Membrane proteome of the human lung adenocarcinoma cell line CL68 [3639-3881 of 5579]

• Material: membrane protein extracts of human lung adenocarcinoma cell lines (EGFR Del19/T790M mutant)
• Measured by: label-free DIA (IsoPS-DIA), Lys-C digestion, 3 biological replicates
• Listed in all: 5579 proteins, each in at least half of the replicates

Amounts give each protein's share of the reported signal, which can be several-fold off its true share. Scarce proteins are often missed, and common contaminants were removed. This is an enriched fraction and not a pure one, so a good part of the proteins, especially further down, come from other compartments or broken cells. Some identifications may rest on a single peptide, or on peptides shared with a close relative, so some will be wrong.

gene_name	accession	protein_name	share (ppm)	detected_in	usual_location
MTFMT	Q96DP5	Methionyl-tRNA formyltransferase, mitochondrial	13	3/3	mitochondrion
ABCE1	P61221	ATP-binding cassette sub-family E member 1	13	3/3	cytoplasm and mitochondrion
LMTK2	Q8IWU2	Serine/threonine-protein kinase LMTK2	13	3/3	membrane
RMDN2	Q96LZ7	Regulator of microtubule dynamics protein 2	13	3/3	membrane and cytoplasm
ELOVL7	A1L3X0	Very long chain fatty acid elongase 7	13	3/3	endoplasmic reticulum
HEXA	P06865	Beta-hexosaminidase subunit alpha	13	3/3	lysosome
KLHL8	Q9P2G9	Kelch-like protein 8	13	3/3	
RABGAP1	Q9Y3P9	Rab GTPase-activating protein 1	13	3/3	cytoplasm and cytosol
CCDC18	Q5T9S5	Coiled-coil domain-containing protein 18	13	3/3	cytoplasm and cytoskeleton
TLR1	Q15399	Toll-like receptor 1	13	3/3	cell membrane and cytoplasmic vesicle
MRPS2	Q9Y399	Small ribosomal subunit protein uS2m	13	3/3	mitochondrion
VPS26C	O14972	Vacuolar protein sorting-associated protein 26C	13	3/3	endosome
SHTN1	A0MZ66	Shootin-1	12	3/3	perikaryon and cell projection
EPDR1	Q9UM22	Mammalian ependymin-related protein 1	12	3/3	lysosome and secreted
NADSYN1	Q6IA69	Glutamine-dependent NAD(+) synthetase	12	3/3	
LPP	Q93052	Lipoma-preferred partner	12	3/3	nucleus and cytoplasm
NHERF2	Q15599	Na(+)/H(+) exchange regulatory cofactor NHE-RF2	12	3/3	endomembrane system and nucleus
TRPV4	Q9HBA0	Transient receptor potential cation channel subfamily V member 4	12	3/3	cell membrane and apical cell membrane
GLYR1	Q49A26	Cytokine-like nuclear factor N-PAC	12	3/3	nucleus and chromosome
ROBO1	Q9Y6N7	Roundabout homolog 1	12	2/3	cell membrane and cell projection
HSPA4L	O95757	Heat shock 70 kDa protein 4L	12	3/3	cytoplasm and nucleus
ITPR1	Q14643	Inositol 1,4,5-trisphosphate-gated calcium channel ITPR1	12	3/3	endoplasmic reticulum and cytoplasmic vesicle
CREB3L2	Q70SY1	Cyclic AMP-responsive element-binding protein 3-like protein 2	12	3/3	endoplasmic reticulum and nucleus
MRPL27	Q9P0M9	Large ribosomal subunit protein bL27m	12	3/3	mitochondrion
NABP2	Q9BQ15	SOSS complex subunit B1	12	3/3	nucleus
AKR1B1	P15121	Aldo-keto reductase family 1 member B1	12	3/3	cytoplasm
MRPS18C	Q9Y3D5	Small ribosomal subunit protein bS18m	12	3/3	mitochondrion
CNTRL	Q7Z7A1	Centriolin	12	3/3	cytoplasm and cytoskeleton
SAFB	Q15424	Scaffold attachment factor B1	12	3/3	nucleus
GRB2	P62993	Growth factor receptor-bound protein 2	12	3/3	nucleus and cytoplasm
STRN3	Q13033	Striatin-3	12	3/3	cytoplasm and membrane
B3GALT5	Q9Y2C3	Beta-1,3-galactosyltransferase 5	12	3/3	Golgi
FUBP3	Q96I24	Far upstream element-binding protein 3	12	3/3	nucleus
RABGGTA	Q92696	Geranylgeranyl transferase type-2 subunit alpha	12	3/3	
CLIC6	Q96NY7	Chloride intracellular channel protein 6	12	3/3	cytoplasm and cell membrane
LTN1	O94822	E3 ubiquitin-protein ligase listerin	12	3/3	cytoplasm and cytosol
FASTKD2	Q9NYY8	FAST kinase domain-containing protein 2, mitochondrial	12	3/3	mitochondrion
ALDOC	P09972	Fructose-bisphosphate aldolase C	12	3/3	
RNPS1	Q15287	RNA-binding protein with serine-rich domain 1	12	3/3	nucleus and cytoplasm
POLR1F	Q3B726	DNA-directed RNA polymerase I subunit RPA43	12	3/3	nucleus and nucleolus
SLC12A6	Q9UHW9	Solute carrier family 12 member 6	12	3/3	cell membrane and basolateral cell membrane
DEPTOR	Q8TB45	DEP domain-containing mTOR-interacting protein	12	3/3	lysosome
KIF14	Q15058	Kinesin-like protein KIF14	12	3/3	nucleus and cytoplasm
TKFC	Q3LXA3	Triokinase/FMN cyclase	12	3/3	
ICA1	Q05084	Islet cell autoantigen 1	12	3/3	cytoplasm and cytosol
MAOA	P21397	Amine oxidase [flavin-containing] A	12	3/3	mitochondrion
ADGRA3	Q8IWK6	Adhesion G protein-coupled receptor A3	12	3/3	membrane
DCUN1D1	Q96GG9	DCN1-like protein 1	12	3/3	nucleus and cytoplasm
NRF1	Q16656	Nuclear respiratory factor 1	12	3/3	nucleus
TCOF1	Q13428	Treacle protein	12	3/3	nucleus and nucleolus
LRIG3	Q6UXM1	Leucine-rich repeats and immunoglobulin-like domains protein 3	12	3/3	cell membrane and cytoplasmic vesicle membrane
TRAPPC11	Q7Z392	Trafficking protein particle complex subunit 11	12	3/3	Golgi
PLPP1	O14494	Phospholipid phosphatase 1	12	3/3	cell membrane and apical cell membrane
MORC3	Q14149	MORC family CW-type zinc finger protein 3	12	3/3	nucleus and nucleoplasm
ACVR2A	P27037	Activin receptor type-2A	12	3/3	cell membrane
CHMP2B	Q9UQN3	Charged multivesicular body protein 2b	12	3/3	cytoplasm and cytosol
RECQL5	O94762	ATP-dependent DNA helicase Q5	12	3/3	nucleus and nucleoplasm
BAZ1A	Q9NRL2	Bromodomain adjacent to zinc finger domain protein 1A	12	3/3	nucleus
IPO9	Q96P70	Importin-9	12	3/3	cytoplasm and nucleus
PSMG1	O95456	Proteasome assembly chaperone 1	12	3/3	cytoplasm and endoplasmic reticulum
GYG1	P46976	Glycogenin-1	12	3/3	cytoplasm and nucleus
GDAP2	Q9NXN4	Ganglioside-induced differentiation-associated protein 2	12	3/3	
CACNA2D2	Q9NY47	Voltage-dependent calcium channel subunit alpha-2/delta-2	12	3/3	membrane
GPX4	P36969	Phospholipid hydroperoxide glutathione peroxidase GPX4	12	3/3	mitochondrion and cytoplasm
GSTZ1	O43708	Maleylacetoacetate isomerase	12	3/3	cytoplasm
DKC1	O60832	H/ACA ribonucleoprotein complex subunit DKC1	12	3/3	nucleus and nucleolus
OSBPL2	Q9H1P3	Oxysterol-binding protein-related protein 2	12	3/3	cytoplasm and cytosol
SNRPA	P09012	U1 small nuclear ribonucleoprotein A	12	3/3	nucleus
TAOK2	Q9UL54	Serine/threonine-protein kinase TAO2	12	3/3	cytoplasmic vesicle membrane and cytoplasm
TNPO3	Q9Y5L0	Transportin-3	12	3/3	nucleus and cytoplasm
NAGA	P17050	Alpha-N-acetylgalactosaminidase	12	3/3	lysosome
FKTN	O75072	Ribitol-5-phosphate transferase FKTN	12	3/3	Golgi and cytoplasm
ALDOB	P05062	Fructose-bisphosphate aldolase B	12	3/3	cytoplasm and cytosol
PLD2	O14939	Phospholipase D2	12	3/3	cell membrane
PRODH	O43272	Proline dehydrogenase 1, mitochondrial	12	2/3	mitochondrion
RBM8A	Q9Y5S9	RNA-binding protein 8A	12	3/3	nucleus and cytoplasm
TFB2M	Q9H5Q4	Dimethyladenosine transferase 2, mitochondrial	12	3/3	mitochondrion
UBE2E1/UBE2E3/UBE2E2	P51965	Ubiquitin-conjugating enzyme E2 E1	12	3/3	nucleus
THYN1	Q9P016	Thymocyte nuclear protein 1	12	3/3	nucleus
STBD1	O95210	Starch-binding domain-containing protein 1	12	3/3	preautophagosomal structure membrane and endoplasmic reticulum
ACVR1B	P36896	Activin receptor type-1B	12	3/3	cell membrane
THRAP3	Q9Y2W1	Thyroid hormone receptor-associated protein 3	12	3/3	nucleus and nucleoplasm
SLC6A14	Q9UN76	Sodium- and chloride-dependent neutral and basic amino acid transporter B(0+)	12	3/3	membrane and apical cell membrane
SYTL1	Q8IYJ3	Synaptotagmin-like protein 1	12	3/3	cell membrane
GSK3A	P49840	Glycogen synthase kinase-3 alpha	12	3/3	
SRPK2	P78362	SRSF protein kinase 2	12	3/3	cytoplasm and nucleus
DERA	Q9Y315	Deoxyribose-phosphate aldolase	12	3/3	cytoplasm and cytoplasmic granule
BLZF1	Q9H2G9	Golgin-45	12	3/3	Golgi and nucleus
CDC27	P30260	Cell division cycle protein 27 homolog	12	3/3	nucleus and cytoplasm
SETD3	Q86TU7	Actin-histidine N-methyltransferase	12	3/3	cytoplasm and nucleus
TAPBPL	Q9BX59	Tapasin-related protein	12	3/3	cell membrane and endoplasmic reticulum
RNMT	O43148	mRNA cap guanine-N(7) methyltransferase	12	3/3	nucleus
TUBB2A/TUBB2B	Q13885	Tubulin beta-2A chain	12	3/3	cytoplasm and cytoskeleton
ATOX1	O00244	Copper transport protein ATOX1	12	3/3	
CSNK2A2	P19784	Casein kinase II subunit alpha'	12	3/3	nucleus and cytoplasm
CARS2	Q9HA77	Probable cysteine--tRNA ligase, mitochondrial	12	3/3	mitochondrion
ANTXR1	Q9H6X2	Anthrax toxin receptor 1	12	3/3	cell membrane and cell projection
SNRPB2	P08579	U2 small nuclear ribonucleoprotein B''	12	3/3	nucleus
MAGED1	Q9Y5V3	Melanoma-associated antigen D1	12	3/3	cytoplasm and cell membrane
DGLUCY	Q7Z3D6	D-glutamate cyclase, mitochondrial	12	3/3	mitochondrion
MTARC1	Q5VT66	Mitochondrial amidoxime-reducing component 1	12	3/3	mitochondrion and membrane
PABPC4	Q13310	Polyadenylate-binding protein 4	12	3/3	cytoplasm
CHIC1	Q5VXU3	Cysteine-rich hydrophobic domain-containing protein 1	12	3/3	cell membrane and cytoplasmic vesicle
KIF11	P52732	Kinesin-like protein KIF11	12	3/3	cytoplasm and cytoskeleton
MTHFS	P49914	5-formyltetrahydrofolate cyclo-ligase	12	3/3	cytoplasm
SEPTIN6	Q14141	Septin-6	12	2/3	cytoplasm and cytoskeleton
PTGES2	Q9H7Z7	Prostaglandin E synthase 2	12	3/3	Golgi and cytoplasm
SCAMP3	O14828	Secretory carrier-associated membrane protein 3	12	3/3	membrane
RPF1	Q9H9Y2	Ribosome production factor 1	12	3/3	nucleus and nucleolus
ALG13	Q9NP73	UDP-N-acetylglucosamine transferase subunit ALG13	12	3/3	endoplasmic reticulum
KLC1	Q07866	Kinesin light chain 1	12	3/3	cell projection and growth cone
MRPL24	Q96A35	Large ribosomal subunit protein uL24m	12	3/3	mitochondrion
SNX7	Q9UNH6	Sorting nexin-7	12	3/3	early endosome membrane
GLIPR1	P48060	Glioma pathogenesis-related protein 1	12	3/3	membrane
ARHGAP12	Q8IWW6	Rho GTPase-activating protein 12	12	3/3	
EPB41L3	Q9Y2J2	Band 4.1-like protein 3	12	3/3	cytoplasm and cytoskeleton
SRSF9	Q13242	Serine/arginine-rich splicing factor 9	12	3/3	nucleus
TOR1A	O14656	Torsin-1A	12	3/3	endoplasmic reticulum and nucleus
TAMM41	Q96BW9	Phosphatidate cytidylyltransferase, mitochondrial	12	3/3	mitochondrion
MED14	O60244	Mediator of RNA polymerase II transcription subunit 14	12	3/3	nucleus
EXOC8	Q8IYI6	Exocyst complex component 8	12	3/3	cytoplasm and perinuclear region
TRAPPC6B	Q86SZ2	Trafficking protein particle complex subunit 6B	12	3/3	Golgi and endoplasmic reticulum
PAK3/PAK1	O75914	Serine/threonine-protein kinase PAK 3	12	3/3	cytoplasm
UCHL5	Q9Y5K5	Ubiquitin carboxyl-terminal hydrolase isozyme L5	12	3/3	cytoplasm and nucleus
TSG101	Q99816	Tumor susceptibility gene 101 protein	12	3/3	cytoplasm and early endosome membrane
SLC38A4	Q969I6	Sodium-coupled neutral amino acid transporter 4	12	3/3	cell membrane and cell projection
ARMCX1	Q9P291	Armadillo repeat-containing X-linked protein 1	12	3/3	mitochondrion
ADSS2	P30520	Adenylosuccinate synthetase isozyme 2	12	3/3	cytoplasm and mitochondrion
NECTIN3	Q9NQS3	Nectin-3	12	3/3	cell membrane and postsynaptic cell membrane
DCAF13	Q9NV06	DDB1- and CUL4-associated factor 13	12	3/3	nucleus and nucleolus
VPS39	Q96JC1	Vam6/Vps39-like protein	12	3/3	cytoplasm and lysosome
TXNDC9	O14530	Thioredoxin domain-containing protein 9	12	3/3	cytoplasm and nucleus
CCZ1B/CCZ1	P86790	Vacuolar fusion protein CCZ1 homolog B	12	3/3	lysosome
DPP10	Q8N608	Inactive dipeptidyl peptidase 10	12	3/3	cell membrane
PPOX	P50336	Protoporphyrinogen oxidase	12	3/3	mitochondrion
PTK2	Q05397	Focal adhesion kinase 1	12	3/3	cell junction and focal adhesion
CUL4A	Q13619	Cullin-4A	12	3/3	
ADCK1	Q86TW2	AarF domain-containing protein kinase 1	12	3/3	mitochondrion
TPP2	P29144	Tripeptidyl-peptidase 2	12	3/3	cytoplasm and nucleus
MYEF2	Q9P2K5	Myelin expression factor 2	12	3/3	nucleus
LGR4	Q9BXB1	Leucine-rich repeat-containing G-protein coupled receptor 4	12	3/3	cell membrane
DDB2	Q92466	DNA damage-binding protein 2	12	3/3	nucleus and chromosome
SCYL2	Q6P3W7	SCY1-like protein 2	12	3/3	cytoplasmic vesicle and clathrin-coated vesicle
CSNK2B	P67870	Casein kinase II subunit beta	12	3/3	nucleus
EEFSEC	P57772	Selenocysteine-specific elongation factor	12	3/3	cytoplasm and nucleus
ARHGAP8	P85298	Rho GTPase-activating protein 8	12	3/3	
PGM1	P36871	Phosphoglucomutase-1	12	3/3	cytoplasm
HEATR1	Q9H583	HEAT repeat-containing protein 1	12	3/3	nucleus and nucleolus
B4GALT3	O60512	Beta-1,4-galactosyltransferase 3	12	3/3	Golgi
DNM1L	O00429	Dynamin-1-like protein	12	3/3	cytoplasm and cytosol
KIFBP	Q96EK5	KIF-binding protein	12	3/3	cytoplasm and cytoskeleton
PIP4K2C	Q8TBX8	Phosphatidylinositol 5-phosphate 4-kinase type-2 gamma	12	3/3	endoplasmic reticulum and cytoplasm
CAST	P20810	Calpastatin	12	3/3	
TFB1M	Q8WVM0	Dimethyladenosine transferase 1, mitochondrial	11	3/3	mitochondrion
NDUFAF6	Q330K2	NADH dehydrogenase (ubiquinone) complex I, assembly factor 6	11	3/3	mitochondrion and cytoplasm
FRMD6	Q96NE9	FERM domain-containing protein 6	11	3/3	cytoplasm and cell membrane
CTDSPL	O15194	CTD small phosphatase-like protein	11	3/3	nucleus
NAA20	P61599	N-alpha-acetyltransferase 20	11	3/3	cytoplasm and nucleus
PDPR	Q8NCN5	Pyruvate dehydrogenase phosphatase regulatory subunit, mitochondrial	11	3/3	mitochondrion
MRPL58	Q14197	Large ribosomal subunit protein mL62	11	3/3	mitochondrion
SUPT5H	O00267	Transcription elongation factor SPT5	11	3/3	nucleus
AIP	O00170	AH receptor-interacting protein	11	3/3	cytoplasm
RHPN2	Q8IUC4	Rhophilin-2	11	3/3	cytoplasm and perinuclear region
DPY19L3	Q6ZPD9	Protein C-mannosyl-transferase DPY19L3	11	3/3	endoplasmic reticulum
PAPSS2	O95340	Bifunctional 3'-phosphoadenosine 5'-phosphosulfate synthase 2	11	3/3	
CERK	Q8TCT0	Ceramide kinase	11	3/3	cytoplasm and cell membrane
PCDH20	Q8N6Y1	Protocadherin-20	11	3/3	cell membrane
UBE4B	O95155	Ubiquitin conjugation factor E4 B	11	3/3	cytoplasm and nucleus
WWP1	Q9H0M0	NEDD4-like E3 ubiquitin-protein ligase WWP1	11	3/3	cytoplasm and cell membrane
PTPRS	Q13332	Receptor-type tyrosine-protein phosphatase S	11	3/3	cell membrane and cell projection
GOLGA3	Q08378	Golgin subfamily A member 3	11	3/3	cytoplasm and Golgi
SRRM2	Q9UQ35	Serine/arginine repetitive matrix protein 2	11	3/3	nucleus
MBD1	Q9UIS9	Methyl-CpG-binding domain protein 1	11	3/3	nucleus and chromosome
P4HA2	O15460	Prolyl 4-hydroxylase subunit alpha-2	11	3/3	endoplasmic reticulum
GIGYF2	Q6Y7W6	GRB10-interacting GYF protein 2	11	3/3	
GLO1	Q04760	Lactoylglutathione lyase	11	3/3	
DHX29	Q7Z478	ATP-dependent RNA helicase DHX29	11	3/3	cytoplasm
SLC2A12	Q8TD20	Solute carrier family 2, facilitated glucose transporter member 12	11	2/3	cell membrane and endomembrane system
DIAPH1	O60610	Protein diaphanous homolog 1	11	3/3	cell membrane and cell projection
DNM1	Q05193	Dynamin-1	11	3/3	cell membrane and membrane
MYCBP	Q99417	c-Myc-binding protein	11	3/3	cytoplasm and nucleus
LYRM4	Q9HD34	LYR motif-containing protein 4	11	3/3	mitochondrion and nucleus
COG5	Q9UP83	Conserved oligomeric Golgi complex subunit 5	11	3/3	cytoplasm and cytosol
PKN1	Q16512	Serine/threonine-protein kinase N1	11	3/3	cytoplasm and nucleus
SIL1	Q9H173	Nucleotide exchange factor SIL1	11	3/3	endoplasmic reticulum
NARS2	Q96I59	Asparaginyl-tRNA synthetase	11	3/3	mitochondrion
CEBPZOS	A8MTT3	Protein CEBPZOS	11	3/3	mitochondrion
MYO5B	Q9ULV0	Unconventional myosin-Vb	11	3/3	cytoplasm
SPECC1	Q5M775	Cytospin-B	11	3/3	nucleus and membrane
BST1	Q10588	ADP-ribosyl cyclase/cyclic ADP-ribose hydrolase 2	11	3/3	cell membrane
ITGA7	Q13683	Integrin alpha-7	11	3/3	membrane
SIN3A	Q96ST3	Paired amphipathic helix protein Sin3a	11	3/3	nucleus and nucleolus
ANKRD50	Q9ULJ7	Ankyrin repeat domain-containing protein 50	11	3/3	endosome
IPO4	Q8TEX9	Importin-4	11	3/3	cytoplasm and nucleus
SARS2	Q9NP81	Serine--tRNA ligase, mitochondrial	11	3/3	mitochondrion
RBM42	Q9BTD8	RNA-binding protein 42	11	3/3	nucleus and cytoplasm
ATP10D	Q9P241	Phospholipid-transporting ATPase VD	11	3/3	cell membrane and endoplasmic reticulum
HNRNPLL	Q8WVV9	Heterogeneous nuclear ribonucleoprotein L-like	11	3/3	
CSGALNACT2	Q8N6G5	Chondroitin sulfate N-acetylgalactosaminyltransferase 2	11	3/3	Golgi
FA2H	Q7L5A8	Fatty acid 2-hydroxylase	11	3/3	endoplasmic reticulum and microsome membrane
MYH2	Q9UKX2	Myosin-2	11	3/3	cytoplasm and myofibril
MID1	O15344	E3 ubiquitin-protein ligase Midline-1	11	3/3	cytoplasm and cytoskeleton
MED12	Q93074	Mediator of RNA polymerase II transcription subunit 12	11	3/3	nucleus
STXBP5	Q5T5C0	Syntaxin-binding protein 5	11	3/3	cytoplasm and cell membrane
CDH17	Q12864	Cadherin-17	11	2/3	cell membrane
TANC1	Q9C0D5	Protein TANC1	11	3/3	postsynaptic density
OXSM	Q9NWU1	3-oxoacyl-[acyl-carrier-protein] synthase, mitochondrial	11	3/3	mitochondrion
CES1	P23141	Liver carboxylesterase 1	11	3/3	endoplasmic reticulum and cytoplasm
PALS1	Q8N3R9	Protein PALS1	11	3/3	Golgi and cell membrane
SLC2A13	Q96QE2	Proton myo-inositol cotransporter	11	3/3	cell membrane
UBE2J1	Q9Y385	Ubiquitin-conjugating enzyme E2 J1	11	3/3	endoplasmic reticulum
SNRNP27	Q8WVK2	U4/U6.U5 small nuclear ribonucleoprotein 27 kDa protein	11	3/3	nucleus
CEP89	Q96ST8	Centrosomal protein of 89 kDa	11	3/3	cytoplasm and cytosol
CDC42BPA	Q5VT25	Serine/threonine-protein kinase MRCK alpha	11	3/3	cytoplasm and cell projection
CCDC69	A6NI79	Coiled-coil domain-containing protein 69	11	3/3	cytoplasm and cytoskeleton
SLC5A8	Q8N695	Sodium-coupled monocarboxylate transporter 1	11	3/3	apical cell membrane
MUC4	Q99102	Mucin-4	11	3/3	cell membrane and secreted
PDF	Q9HBH1	Peptide deformylase, mitochondrial	11	3/3	mitochondrion
CEP128	Q6ZU80	Centrosomal protein of 128 kDa	11	3/3	cytoplasm and cytoskeleton
SPAG9	O60271	C-Jun-amino-terminal kinase-interacting protein 4	11	3/3	cytoplasm and perinuclear region
PDXK	O00764	Pyridoxal kinase	11	3/3	cytoplasm and cytosol
CSTF3	Q12996	Cleavage stimulation factor subunit 3	11	3/3	nucleus
NRDC	O43847	Nardilysin	11	3/3	mitochondrion and cell projection
PHKB	Q93100	Phosphorylase b kinase regulatory subunit beta	11	2/3	cell membrane
NCAM2	O15394	Neural cell adhesion molecule 2	11	3/3	cell membrane
BCKDHA	P12694	2-oxoisovalerate dehydrogenase subunit alpha, mitochondrial	11	3/3	mitochondrion
GET4	Q7L5D6	Golgi to ER traffic protein 4 homolog	11	3/3	cytoplasm and cytosol
ADCY5	O95622	Adenylate cyclase type 5	11	3/3	cell membrane and cell projection
CPS1	P31327	Carbamoyl-phosphate synthase [ammonia], mitochondrial	11	3/3	mitochondrion and nucleus
NDUFC1	O43677	NADH dehydrogenase [ubiquinone] 1 subunit C1, mitochondrial	11	3/3	mitochondrion
NAE1	Q13564	NEDD8-activating enzyme E1 regulatory subunit	11	3/3	cell membrane
MRAS	O14807	Ras-related protein M-Ras	11	3/3	cell membrane
SUN1	O94901	SUN domain-containing protein 1	11	3/3	nucleus
MVK	Q03426	Mevalonate kinase	11	3/3	cytoplasm and peroxisome
SNX6	Q9UNH7	Sorting nexin-6	11	3/3	early endosome and early endosome membrane
BAG5	Q9UL15	BAG family molecular chaperone regulator 5	11	3/3	
EMC8	O43402	ER membrane protein complex subunit 8	11	3/3	endoplasmic reticulum
DNAJC18	Q9H819	DnaJ homolog subfamily C member 18	11	2/3	endoplasmic reticulum
PSME4	Q14997	Proteasome activator complex subunit 4	11	3/3	cytoplasm and cytosol
UPK3BL1/UPK3BL2	B0FP48	Uroplakin-3b-like protein 1	11	3/3	membrane
TXNDC17	Q9BRA2	Thioredoxin domain-containing protein 17	11	3/3	cytoplasm
PEPD	P12955	Xaa-Pro dipeptidase	11	3/3	
ORAI2	Q96SN7	Protein orai-2	11	3/3	cell membrane